Title: T-complex protein 1 subunit gamma (NCU01843) in Neurospora crassa

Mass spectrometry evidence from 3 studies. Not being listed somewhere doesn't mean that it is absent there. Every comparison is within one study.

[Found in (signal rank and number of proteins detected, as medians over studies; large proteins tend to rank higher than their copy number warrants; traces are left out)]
- mycelium [#150 of 3600 (1 study)]
- cultured cells [#200 of 3200 (2 studies, 120 to 280)]
- conidia [#270 of 3600 (1 study)]